FeS assembly ATPase SufC (ZMO0425), Zymomonas mobilis

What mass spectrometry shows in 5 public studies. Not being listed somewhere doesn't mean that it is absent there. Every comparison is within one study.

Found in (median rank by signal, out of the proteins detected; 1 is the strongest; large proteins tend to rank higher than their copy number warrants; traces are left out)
• cultured cells  rank 490 of 1500 (5 studies, 370 to 540)

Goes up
• Zymomonas mobilis ZM4 cultures in minimal glucose medium; oxygen exposure for 30 min vs anaerobic time zero: 1.7-fold (n=3)
• Zymomonas mobilis ZM4 cultures in minimal glucose medium; oxygen exposure for 60 min vs anaerobic time zero: 2.2-fold (n=3)
• Zymomonas mobilis ZM4 cultures in minimal glucose medium; oxygen exposure for 120 min vs anaerobic time zero: 2.8-fold (n=3)
• Zymomonas mobilis ZM4 cells grown in rich medium with glucose; aerobic vs anaerobic growth, rich medium, growth phase: 4.5-fold (n=3)
• Zymomonas mobilis ZM4 cells grown in rich medium with glucose; aerobic vs anaerobic growth, rich medium, stationary phase: 6-fold (n=3)
• Zymomonas mobilis ZM4 cultures grown anaerobically; 100% hydrolysate vs minimal medium: 1.5-fold (n=3)

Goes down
• extracellular fraction (culture supernatant) of Zymomonas mobilis ZM4 expressing Caulobacter crescentus glycosyl hydrolase GH3; cellobiose-adapted growth vs glucose growth: 1.6-fold (n=3)
• extracellular fraction (culture supernatant) of Zymomonas mobilis ZM4 expressing Caulobacter crescentus glycosyl hydrolase GH3; sucrose-adapted growth vs glucose growth: 1.7-fold (n=3)